== Danio rerio npsnl Metalloendopeptidase ==

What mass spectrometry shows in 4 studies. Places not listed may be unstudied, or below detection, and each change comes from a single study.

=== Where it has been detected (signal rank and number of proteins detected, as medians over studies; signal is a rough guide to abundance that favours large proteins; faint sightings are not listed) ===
  embryo | no. 1300 of 7700 (1 study)
  larval trunk | no. 1600 of 6800 (1 study)
  endothelial cells | no. 970 of 2000 (1 study)
  larva | no. 2700 of 6000 (1 study)